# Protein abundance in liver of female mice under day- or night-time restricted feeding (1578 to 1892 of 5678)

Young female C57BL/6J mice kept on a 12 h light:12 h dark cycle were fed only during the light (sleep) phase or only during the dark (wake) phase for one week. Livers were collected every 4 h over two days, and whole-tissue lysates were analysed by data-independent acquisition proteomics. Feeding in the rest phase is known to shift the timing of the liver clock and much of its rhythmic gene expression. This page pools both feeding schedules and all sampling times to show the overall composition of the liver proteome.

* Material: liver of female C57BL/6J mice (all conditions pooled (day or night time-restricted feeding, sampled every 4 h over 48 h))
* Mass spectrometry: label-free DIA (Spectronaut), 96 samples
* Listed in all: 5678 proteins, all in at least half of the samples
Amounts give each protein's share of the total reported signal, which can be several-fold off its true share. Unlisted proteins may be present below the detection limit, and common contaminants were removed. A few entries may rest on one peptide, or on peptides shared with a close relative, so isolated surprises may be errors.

{"Rank": 1578, "Gene name": "Rbm39", "Share (ppm)": 27}
{"Rank": 1579, "Gene name": "Kif5b", "Share (ppm)": 27}
{"Rank": 1580, "Gene name": "Srrm2", "Share (ppm)": 27}
{"Rank": 1581, "Gene name": "G3bp2", "Share (ppm)": 27}
{"Rank": 1582, "Gene name": "Tm7sf2", "Share (ppm)": 27}
{"Rank": 1583, "Gene name": "Pfas", "Share (ppm)": 26}
{"Rank": 1584, "Gene name": "Rbm14", "Share (ppm)": 26}
{"Rank": 1585, "Gene name": "Macrod1", "Share (ppm)": 26}
{"Rank": 1586, "Gene name": "Clec4f", "Share (ppm)": 26}
{"Rank": 1587, "Gene name": "Nans", "Share (ppm)": 26}
{"Rank": 1588, "Gene name": "Ambp", "Share (ppm)": 26}
{"Rank": 1589, "Gene name": "Ankfy1", "Share (ppm)": 26}
{"Rank": 1590, "Gene name": "Ruvbl1", "Share (ppm)": 26}
{"Rank": 1591, "Gene name": "Cdc42bpb", "Share (ppm)": 26}
{"Rank": 1592, "Gene name": "Stat3", "Share (ppm)": 26}
{"Rank": 1593, "Gene name": "Ecm1", "Share (ppm)": 26}
{"Rank": 1594, "Gene name": "Gchfr", "Share (ppm)": 26}
{"Rank": 1595, "Gene name": "Ptma", "Share (ppm)": 26}
{"Rank": 1596, "Gene name": "Dhrs11", "Share (ppm)": 26}
{"Rank": 1597, "Gene name": "Pex14", "Share (ppm)": 26}
{"Rank": 1598, "Gene name": "Ndufv3", "Share (ppm)": 26}
{"Rank": 1599, "Gene name": "Mvb12a", "Share (ppm)": 26}
{"Rank": 1600, "Gene name": "Htatip2", "Share (ppm)": 26}
{"Rank": 1601, "Gene name": "Rdh9", "Share (ppm)": 26}
{"Rank": 1602, "Gene name": "Dlg1", "Share (ppm)": 26}
{"Rank": 1603, "Gene name": "Daam1", "Share (ppm)": 26}
{"Rank": 1604, "Gene name": "Zkscan17", "Share (ppm)": 26}
{"Rank": 1605, "Gene name": "Irf3", "Share (ppm)": 26}
{"Rank": 1606, "Gene name": "Pura", "Share (ppm)": 26}
{"Rank": 1607, "Gene name": "Urad", "Share (ppm)": 26}
{"Rank": 1608, "Gene name": "Pex11a", "Share (ppm)": 26}
{"Rank": 1609, "Gene name": "Tpd52l2", "Share (ppm)": 26}
{"Rank": 1610, "Gene name": "Srp54", "Share (ppm)": 25}
{"Rank": 1611, "Gene name": "Sdhaf1", "Share (ppm)": 25}
{"Rank": 1612, "Gene name": "Sec13", "Share (ppm)": 25}
{"Rank": 1613, "Gene name": "Impdh2", "Share (ppm)": 25}
{"Rank": 1614, "Gene name": "Atp13a1", "Share (ppm)": 25}
{"Rank": 1615, "Gene name": "Ehd4", "Share (ppm)": 25}
{"Rank": 1616, "Gene name": "Pex5", "Share (ppm)": 25}
{"Rank": 1617, "Gene name": "Nedd4", "Share (ppm)": 25}
{"Rank": 1618, "Gene name": "Eif3g", "Share (ppm)": 25}
{"Rank": 1619, "Gene name": "Ipo5", "Share (ppm)": 25}
{"Rank": 1620, "Gene name": "Mcts1", "Share (ppm)": 25}
{"Rank": 1621, "Gene name": "Serpinb6", "Share (ppm)": 25}
{"Rank": 1622, "Gene name": "Prpsap1", "Share (ppm)": 25}
{"Rank": 1623, "Gene name": "Atl3", "Share (ppm)": 25}
{"Rank": 1624, "Gene name": "Ccs", "Share (ppm)": 25}
{"Rank": 1625, "Gene name": "Ficd", "Share (ppm)": 25}
{"Rank": 1626, "Gene name": "Enpp1", "Share (ppm)": 25}
{"Rank": 1627, "Gene name": "Arpc1a", "Share (ppm)": 25}
{"Rank": 1628, "Gene name": "Slc6a12", "Share (ppm)": 25}
{"Rank": 1629, "Gene name": "Rad23a", "Share (ppm)": 25}
{"Rank": 1630, "Gene name": "Thrap3", "Share (ppm)": 25}
{"Rank": 1631, "Gene name": "Abca9", "Share (ppm)": 25}
{"Rank": 1632, "Gene name": "Vps26a", "Share (ppm)": 25}
{"Rank": 1633, "Gene name": "Api5", "Share (ppm)": 25}
{"Rank": 1634, "Gene name": "Crkl", "Share (ppm)": 25}
{"Rank": 1635, "Gene name": "Gstm4", "Share (ppm)": 25}
{"Rank": 1636, "Gene name": "Q8WUR0", "Share (ppm)": 24}
{"Rank": 1637, "Gene name": "Nmt1", "Share (ppm)": 24}
{"Rank": 1638, "Gene name": "Pgp", "Share (ppm)": 24}
{"Rank": 1639, "Gene name": "Calu", "Share (ppm)": 24}
{"Rank": 1640, "Gene name": "Nfs1", "Share (ppm)": 24}
{"Rank": 1641, "Gene name": "Sec16b", "Share (ppm)": 24}
{"Rank": 1642, "Gene name": "Vps29", "Share (ppm)": 24}
{"Rank": 1643, "Gene name": "Tomm40", "Share (ppm)": 24}
{"Rank": 1644, "Gene name": "Carhsp1", "Share (ppm)": 24}
{"Rank": 1645, "Gene name": "Map2k2", "Share (ppm)": 24}
{"Rank": 1646, "Gene name": "Bola1", "Share (ppm)": 24}
{"Rank": 1647, "Gene name": "Fbll1", "Share (ppm)": 24}
{"Rank": 1648, "Gene name": "Naa15", "Share (ppm)": 24}
{"Rank": 1649, "Gene name": "Cpq", "Share (ppm)": 24}
{"Rank": 1650, "Gene name": "Mybbp1a", "Share (ppm)": 24}
{"Rank": 1651, "Gene name": "Arpc1b", "Share (ppm)": 24}
{"Rank": 1652, "Gene name": "Wars1", "Share (ppm)": 24}
{"Rank": 1653, "Gene name": "Dcps", "Share (ppm)": 24}
{"Rank": 1654, "Gene name": "Aarsd1", "Share (ppm)": 24}
{"Rank": 1655, "Gene name": "Mrps22", "Share (ppm)": 24}
{"Rank": 1656, "Gene name": "Caprin1", "Share (ppm)": 24}
{"Rank": 1657, "Gene name": "Tmod3", "Share (ppm)": 24}
{"Rank": 1658, "Gene name": "Coro7", "Share (ppm)": 24}
{"Rank": 1659, "Gene name": "Crip2", "Share (ppm)": 24}
{"Rank": 1660, "Gene name": "Spta1", "Share (ppm)": 24}
{"Rank": 1661, "Gene name": "Itga1", "Share (ppm)": 24}
{"Rank": 1662, "Gene name": "Micos13", "Share (ppm)": 24}
{"Rank": 1663, "Gene name": "Scarb1", "Share (ppm)": 24}
{"Rank": 1664, "Gene name": "Ptbp2", "Share (ppm)": 24}
{"Rank": 1665, "Gene name": "Serpinb1a", "Share (ppm)": 24}
{"Rank": 1666, "Gene name": "Ttc39c", "Share (ppm)": 24}
{"Rank": 1667, "Gene name": "Des", "Share (ppm)": 24}
{"Rank": 1668, "Gene name": "Tgtp2/Tgtp1", "Share (ppm)": 24}
{"Rank": 1669, "Gene name": "Dync1li1", "Share (ppm)": 24}
{"Rank": 1670, "Gene name": "Top2b", "Share (ppm)": 24}
{"Rank": 1671, "Gene name": "Hnrnpa0", "Share (ppm)": 24}
{"Rank": 1672, "Gene name": "Mvk", "Share (ppm)": 23}
{"Rank": 1673, "Gene name": "Tmed2", "Share (ppm)": 23}
{"Rank": 1674, "Gene name": "Ywhab", "Share (ppm)": 23}
{"Rank": 1675, "Gene name": "Eps15l1", "Share (ppm)": 23}
{"Rank": 1676, "Gene name": "Tpm1", "Share (ppm)": 23}
{"Rank": 1677, "Gene name": "Mal2", "Share (ppm)": 23}
{"Rank": 1678, "Gene name": "Apoo", "Share (ppm)": 23}
{"Rank": 1679, "Gene name": "Lrrc47", "Share (ppm)": 23}
{"Rank": 1680, "Gene name": "Mrpl40", "Share (ppm)": 23}
{"Rank": 1681, "Gene name": "Oxsr1", "Share (ppm)": 23}
{"Rank": 1682, "Gene name": "Ckb", "Share (ppm)": 23}
{"Rank": 1683, "Gene name": "Ccdc47", "Share (ppm)": 23}
{"Rank": 1684, "Gene name": "Selenoo", "Share (ppm)": 23}
{"Rank": 1685, "Gene name": "Afdn", "Share (ppm)": 23}
{"Rank": 1686, "Gene name": "Serpinf2", "Share (ppm)": 23}
{"Rank": 1687, "Gene name": "Mix23", "Share (ppm)": 23}
{"Rank": 1688, "Gene name": "Timm8b", "Share (ppm)": 23}
{"Rank": 1689, "Gene name": "Mcee", "Share (ppm)": 23}
{"Rank": 1690, "Gene name": "Hp1bp3", "Share (ppm)": 23}
{"Rank": 1691, "Gene name": "Slco1a4", "Share (ppm)": 23}
{"Rank": 1692, "Gene name": "Copg2", "Share (ppm)": 23}
{"Rank": 1693, "Gene name": "Galt", "Share (ppm)": 23}
{"Rank": 1694, "Gene name": "Hebp1", "Share (ppm)": 23}
{"Rank": 1695, "Gene name": "Fetub", "Share (ppm)": 23}
{"Rank": 1696, "Gene name": "Nudc", "Share (ppm)": 23}
{"Rank": 1697, "Gene name": "Rbbp7", "Share (ppm)": 23}
{"Rank": 1698, "Gene name": "Napa", "Share (ppm)": 23}
{"Rank": 1699, "Gene name": "Pitpna", "Share (ppm)": 23}
{"Rank": 1700, "Gene name": "Larp1", "Share (ppm)": 23}
{"Rank": 1701, "Gene name": "Tnks1bp1", "Share (ppm)": 23}
{"Rank": 1702, "Gene name": "Hnmt", "Share (ppm)": 23}
{"Rank": 1703, "Gene name": "Tmem256", "Share (ppm)": 23}
{"Rank": 1704, "Gene name": "Sh3bgrl", "Share (ppm)": 23}
{"Rank": 1705, "Gene name": "Rab2a", "Share (ppm)": 23}
{"Rank": 1706, "Gene name": "Elovl5", "Share (ppm)": 23}
{"Rank": 1707, "Gene name": "Sec23ip", "Share (ppm)": 23}
{"Rank": 1708, "Gene name": "Psmb8", "Share (ppm)": 23}
{"Rank": 1709, "Gene name": "Gfus", "Share (ppm)": 23}
{"Rank": 1710, "Gene name": "Usp10", "Share (ppm)": 23}
{"Rank": 1711, "Gene name": "Atxn2", "Share (ppm)": 23}
{"Rank": 1712, "Gene name": "Gsn", "Share (ppm)": 23}
{"Rank": 1713, "Gene name": "Hnrnph2", "Share (ppm)": 23}
{"Rank": 1714, "Gene name": "Tmco1", "Share (ppm)": 22}
{"Rank": 1715, "Gene name": "Ap2s1", "Share (ppm)": 22}
{"Rank": 1716, "Gene name": "Septin7", "Share (ppm)": 22}
{"Rank": 1717, "Gene name": "Gimap4", "Share (ppm)": 22}
{"Rank": 1718, "Gene name": "Tbca", "Share (ppm)": 22}
{"Rank": 1719, "Gene name": "Cyp2c67", "Share (ppm)": 22}
{"Rank": 1720, "Gene name": "Cnot1", "Share (ppm)": 22}
{"Rank": 1721, "Gene name": "Abhd16a", "Share (ppm)": 22}
{"Rank": 1722, "Gene name": "Cisd2", "Share (ppm)": 22}
{"Rank": 1723, "Gene name": "Ap3b1", "Share (ppm)": 22}
{"Rank": 1724, "Gene name": "Slc4a4", "Share (ppm)": 22}
{"Rank": 1725, "Gene name": "Igh", "Share (ppm)": 22}
{"Rank": 1726, "Gene name": "Fkbp5", "Share (ppm)": 22}
{"Rank": 1727, "Gene name": "Mrpl37", "Share (ppm)": 22}
{"Rank": 1728, "Gene name": "Stard5", "Share (ppm)": 22}
{"Rank": 1729, "Gene name": "Dtx3l", "Share (ppm)": 22}
{"Rank": 1730, "Gene name": "Emb", "Share (ppm)": 22}
{"Rank": 1731, "Gene name": "Amfr", "Share (ppm)": 22}
{"Rank": 1732, "Gene name": "Ptpn6", "Share (ppm)": 22}
{"Rank": 1733, "Gene name": "Snrpa1", "Share (ppm)": 22}
{"Rank": 1734, "Gene name": "Sf1", "Share (ppm)": 22}
{"Rank": 1735, "Gene name": "Pitpnb", "Share (ppm)": 22}
{"Rank": 1736, "Gene name": "Eloc", "Share (ppm)": 22}
{"Rank": 1737, "Gene name": "Lgmn", "Share (ppm)": 22}
{"Rank": 1738, "Gene name": "Plin3", "Share (ppm)": 22}
{"Rank": 1739, "Gene name": "Txn2", "Share (ppm)": 22}
{"Rank": 1740, "Gene name": "Rnf2", "Share (ppm)": 22}
{"Rank": 1741, "Gene name": "Gm20547", "Share (ppm)": 22}
{"Rank": 1742, "Gene name": "Plxnb2", "Share (ppm)": 22}
{"Rank": 1743, "Gene name": "Cyp4b1", "Share (ppm)": 22}
{"Rank": 1744, "Gene name": "Dcaf11", "Share (ppm)": 22}
{"Rank": 1745, "Gene name": "Ndufa3", "Share (ppm)": 22}
{"Rank": 1746, "Gene name": "Tnpo1", "Share (ppm)": 22}
{"Rank": 1747, "Gene name": "Ubxn1", "Share (ppm)": 22}
{"Rank": 1748, "Gene name": "Tmem135", "Share (ppm)": 22}
{"Rank": 1749, "Gene name": "Acsl4", "Share (ppm)": 22}
{"Rank": 1750, "Gene name": "Mtnd4", "Share (ppm)": 22}
{"Rank": 1751, "Gene name": "Sf3a1", "Share (ppm)": 22}
{"Rank": 1752, "Gene name": "Ranbp1", "Share (ppm)": 22}
{"Rank": 1753, "Gene name": "Nt5c", "Share (ppm)": 22}
{"Rank": 1754, "Gene name": "Ddx21", "Share (ppm)": 22}
{"Rank": 1755, "Gene name": "Atg3", "Share (ppm)": 22}
{"Rank": 1756, "Gene name": "Otub1", "Share (ppm)": 22}
{"Rank": 1757, "Gene name": "Col4a2", "Share (ppm)": 22}
{"Rank": 1758, "Gene name": "Stoml2", "Share (ppm)": 22}
{"Rank": 1759, "Gene name": "Ppp6r3", "Share (ppm)": 22}
{"Rank": 1760, "Gene name": "Glb1", "Share (ppm)": 21}
{"Rank": 1761, "Gene name": "Tpr", "Share (ppm)": 21}
{"Rank": 1762, "Gene name": "Cul1", "Share (ppm)": 21}
{"Rank": 1763, "Gene name": "Pars2", "Share (ppm)": 21}
{"Rank": 1764, "Gene name": "Cdc37", "Share (ppm)": 21}
{"Rank": 1765, "Gene name": "Pdk1", "Share (ppm)": 21}
{"Rank": 1766, "Gene name": "Arl8a", "Share (ppm)": 21}
{"Rank": 1767, "Gene name": "Akap1", "Share (ppm)": 21}
{"Rank": 1768, "Gene name": "C1qbp", "Share (ppm)": 21}
{"Rank": 1769, "Gene name": "Sec22b", "Share (ppm)": 21}
{"Rank": 1770, "Gene name": "Snrpa", "Share (ppm)": 21}
{"Rank": 1771, "Gene name": "Banf1", "Share (ppm)": 21}
{"Rank": 1772, "Gene name": "Plbd1", "Share (ppm)": 21}
{"Rank": 1773, "Gene name": "Csnk2a1", "Share (ppm)": 21}
{"Rank": 1774, "Gene name": "Mov10", "Share (ppm)": 21}
{"Rank": 1775, "Gene name": "Tm9sf4", "Share (ppm)": 21}
{"Rank": 1776, "Gene name": "C2cd2", "Share (ppm)": 21}
{"Rank": 1777, "Gene name": "Man1a1", "Share (ppm)": 21}
{"Rank": 1778, "Gene name": "Gls", "Share (ppm)": 21}
{"Rank": 1779, "Gene name": "Coq7", "Share (ppm)": 21}
{"Rank": 1780, "Gene name": "Ces2g", "Share (ppm)": 21}
{"Rank": 1781, "Gene name": "Usp4", "Share (ppm)": 21}
{"Rank": 1782, "Gene name": "Pfkm", "Share (ppm)": 21}
{"Rank": 1783, "Gene name": "Chp1", "Share (ppm)": 21}
{"Rank": 1784, "Gene name": "Tmbim6", "Share (ppm)": 21}
{"Rank": 1785, "Gene name": "Pfkl", "Share (ppm)": 21}
{"Rank": 1786, "Gene name": "Sts", "Share (ppm)": 21}
{"Rank": 1787, "Gene name": "Acp6", "Share (ppm)": 21}
{"Rank": 1788, "Gene name": "Itpa", "Share (ppm)": 21}
{"Rank": 1789, "Gene name": "Rab32", "Share (ppm)": 21}
{"Rank": 1790, "Gene name": "Eif6", "Share (ppm)": 21}
{"Rank": 1791, "Gene name": "Slc25a16", "Share (ppm)": 21}
{"Rank": 1792, "Gene name": "Eps8l2", "Share (ppm)": 21}
{"Rank": 1793, "Gene name": "Cmpk2", "Share (ppm)": 21}
{"Rank": 1794, "Gene name": "Asah1", "Share (ppm)": 21}
{"Rank": 1795, "Gene name": "Ipo7", "Share (ppm)": 21}
{"Rank": 1796, "Gene name": "Clu", "Share (ppm)": 21}
{"Rank": 1797, "Gene name": "Lss", "Share (ppm)": 21}
{"Rank": 1798, "Gene name": "Flii", "Share (ppm)": 21}
{"Rank": 1799, "Gene name": "Mylk", "Share (ppm)": 21}
{"Rank": 1800, "Gene name": "Lhpp", "Share (ppm)": 21}
{"Rank": 1801, "Gene name": "Ube2i", "Share (ppm)": 20}
{"Rank": 1802, "Gene name": "Acin1", "Share (ppm)": 20}
{"Rank": 1803, "Gene name": "Mrpl11", "Share (ppm)": 20}
{"Rank": 1804, "Gene name": "Mtch1", "Share (ppm)": 20}
{"Rank": 1805, "Gene name": "Csk", "Share (ppm)": 20}
{"Rank": 1806, "Gene name": "Scrn3", "Share (ppm)": 20}
{"Rank": 1807, "Gene name": "Acsm2", "Share (ppm)": 20}
{"Rank": 1808, "Gene name": "Hdhd5", "Share (ppm)": 20}
{"Rank": 1809, "Gene name": "Dnajc13", "Share (ppm)": 20}
{"Rank": 1810, "Gene name": "Rbbp9", "Share (ppm)": 20}
{"Rank": 1811, "Gene name": "Ufsp2", "Share (ppm)": 20}
{"Rank": 1812, "Gene name": "Selenof", "Share (ppm)": 20}
{"Rank": 1813, "Gene name": "Tm9sf2", "Share (ppm)": 20}
{"Rank": 1814, "Gene name": "Tmed4", "Share (ppm)": 20}
{"Rank": 1815, "Gene name": "Ppm1a", "Share (ppm)": 20}
{"Rank": 1816, "Gene name": "Slco1a1", "Share (ppm)": 20}
{"Rank": 1817, "Gene name": "Hcfc1", "Share (ppm)": 20}
{"Rank": 1818, "Gene name": "Adsl", "Share (ppm)": 20}
{"Rank": 1819, "Gene name": "Phkb", "Share (ppm)": 20}
{"Rank": 1820, "Gene name": "Tcea1", "Share (ppm)": 20}
{"Rank": 1821, "Gene name": "L3hypdh", "Share (ppm)": 20}
{"Rank": 1822, "Gene name": "Abcf1", "Share (ppm)": 20}
{"Rank": 1823, "Gene name": "Cyp4f13", "Share (ppm)": 20}
{"Rank": 1824, "Gene name": "Pak2", "Share (ppm)": 20}
{"Rank": 1825, "Gene name": "Crat", "Share (ppm)": 20}
{"Rank": 1826, "Gene name": "Lin7a", "Share (ppm)": 20}
{"Rank": 1827, "Gene name": "Sorbs1", "Share (ppm)": 20}
{"Rank": 1828, "Gene name": "Ppp1cb", "Share (ppm)": 20}
{"Rank": 1829, "Gene name": "Gale", "Share (ppm)": 20}
{"Rank": 1830, "Gene name": "Fmo2", "Share (ppm)": 20}
{"Rank": 1831, "Gene name": "Apom", "Share (ppm)": 20}
{"Rank": 1832, "Gene name": "Scpep1", "Share (ppm)": 20}
{"Rank": 1833, "Gene name": "Dkc1", "Share (ppm)": 20}
{"Rank": 1834, "Gene name": "Iscu", "Share (ppm)": 20}
{"Rank": 1835, "Gene name": "Btd", "Share (ppm)": 20}
{"Rank": 1836, "Gene name": "Pfdn5", "Share (ppm)": 19}
{"Rank": 1837, "Gene name": "Eps15", "Share (ppm)": 19}
{"Rank": 1838, "Gene name": "Azgp1", "Share (ppm)": 19}
{"Rank": 1839, "Gene name": "Hars2", "Share (ppm)": 19}
{"Rank": 1840, "Gene name": "Mocs1", "Share (ppm)": 19}
{"Rank": 1841, "Gene name": "Myh14", "Share (ppm)": 19}
{"Rank": 1842, "Gene name": "Purb", "Share (ppm)": 19}
{"Rank": 1843, "Gene name": "Sec11a", "Share (ppm)": 19}
{"Rank": 1844, "Gene name": "Emilin1", "Share (ppm)": 19}
{"Rank": 1845, "Gene name": "Cdk5rap3", "Share (ppm)": 19}
{"Rank": 1846, "Gene name": "Nme3", "Share (ppm)": 19}
{"Rank": 1847, "Gene name": "S2bpcox16", "Share (ppm)": 19}
{"Rank": 1848, "Gene name": "CYTB", "Share (ppm)": 19}
{"Rank": 1849, "Gene name": "Eif4a3", "Share (ppm)": 19}
{"Rank": 1850, "Gene name": "Ifitm3", "Share (ppm)": 19}
{"Rank": 1851, "Gene name": "Cr1l", "Share (ppm)": 19}
{"Rank": 1852, "Gene name": "Q5EBG8", "Share (ppm)": 19}
{"Rank": 1853, "Gene name": "Ssb", "Share (ppm)": 19}
{"Rank": 1854, "Gene name": "Gps1", "Share (ppm)": 19}
{"Rank": 1855, "Gene name": "Tmem11", "Share (ppm)": 19}
{"Rank": 1856, "Gene name": "Nup210", "Share (ppm)": 19}
{"Rank": 1857, "Gene name": "Snrpd3", "Share (ppm)": 19}
{"Rank": 1858, "Gene name": "S100a13", "Share (ppm)": 19}
{"Rank": 1859, "Gene name": "Capn1", "Share (ppm)": 19}
{"Rank": 1860, "Gene name": "Sugt1", "Share (ppm)": 19}
{"Rank": 1861, "Gene name": "Bpgm", "Share (ppm)": 19}
{"Rank": 1862, "Gene name": "Abcc3", "Share (ppm)": 19}
{"Rank": 1863, "Gene name": "Pex1", "Share (ppm)": 19}
{"Rank": 1864, "Gene name": "Kank2", "Share (ppm)": 19}
{"Rank": 1865, "Gene name": "Eif4h", "Share (ppm)": 19}
{"Rank": 1866, "Gene name": "Lamp1", "Share (ppm)": 19}
{"Rank": 1867, "Gene name": "Mrps34", "Share (ppm)": 19}
{"Rank": 1868, "Gene name": "Tor1aip1", "Share (ppm)": 19}
{"Rank": 1869, "Gene name": "Snrpb/Snrpn", "Share (ppm)": 19}
{"Rank": 1870, "Gene name": "Pacsin3", "Share (ppm)": 19}
{"Rank": 1871, "Gene name": "Crk", "Share (ppm)": 19}
{"Rank": 1872, "Gene name": "Cryzl2", "Share (ppm)": 19}
{"Rank": 1873, "Gene name": "Tram1", "Share (ppm)": 19}
{"Rank": 1874, "Gene name": "Lrba", "Share (ppm)": 19}
{"Rank": 1875, "Gene name": "Ugt3a1", "Share (ppm)": 19}
{"Rank": 1876, "Gene name": "Rab3gap2", "Share (ppm)": 19}
{"Rank": 1877, "Gene name": "Mbl1", "Share (ppm)": 19}
{"Rank": 1878, "Gene name": "Ppcs", "Share (ppm)": 19}
{"Rank": 1879, "Gene name": "Nat2", "Share (ppm)": 19}
{"Rank": 1880, "Gene name": "Apip", "Share (ppm)": 19}
{"Rank": 1881, "Gene name": "Aspscr1", "Share (ppm)": 19}
{"Rank": 1882, "Gene name": "Dcaf8", "Share (ppm)": 18}
{"Rank": 1883, "Gene name": "Rab5c", "Share (ppm)": 18}
{"Rank": 1884, "Gene name": "Tbrg4", "Share (ppm)": 18}
{"Rank": 1885, "Gene name": "Snx12", "Share (ppm)": 18}
{"Rank": 1886, "Gene name": "Atp6v0d1", "Share (ppm)": 18}
{"Rank": 1887, "Gene name": "Hectd1", "Share (ppm)": 18}
{"Rank": 1888, "Gene name": "Rhot2", "Share (ppm)": 18}
{"Rank": 1889, "Gene name": "Pon2", "Share (ppm)": 18}
{"Rank": 1890, "Gene name": "Nt5e", "Share (ppm)": 18}
{"Rank": 1891, "Gene name": "Spag9", "Share (ppm)": 18}
{"Rank": 1892, "Gene name": "Srsf6", "Share (ppm)": 18}